**L-cysteine desulfhydrase (LCD), Arabidopsis thaliana**

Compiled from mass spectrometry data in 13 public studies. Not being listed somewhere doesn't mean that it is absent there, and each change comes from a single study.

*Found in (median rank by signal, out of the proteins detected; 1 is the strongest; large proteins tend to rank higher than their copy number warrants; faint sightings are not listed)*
• cultured cells	no. 1600 of 3500 (3 studies, 1300 to 3000)
• cell suspension culture	no. 2100 of 4800 (1 study)
• seedling	no. 3000 of 5500 (2 studies, 2900 to 3100)
• root	no. 3300 of 6400 (2 studies, 1900 to 4700)
• seed	no. 3900 of 7800 (1 study)
• whole plant	no. 5200 of 7700 (2 studies, 3200 to 7300)

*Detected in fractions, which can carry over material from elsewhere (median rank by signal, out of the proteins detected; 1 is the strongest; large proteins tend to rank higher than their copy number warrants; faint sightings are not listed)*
• cell suspension culture, soluble fraction	no. 650 of 6000 (1 study)

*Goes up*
• carbon starvation vs control with carbon — Arabidopsis thaliana Col-0 plants — 1.8x (n=4)

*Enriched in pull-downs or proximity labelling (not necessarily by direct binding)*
• histone H2B-TurboID pull-down vs nuclear TurboID-YFP control — biotin-labelled streptavidin pull-downs from transgenic Arabidopsis thaliana seedlings expressing nuclear TurboID-YFP — 4x (n=3)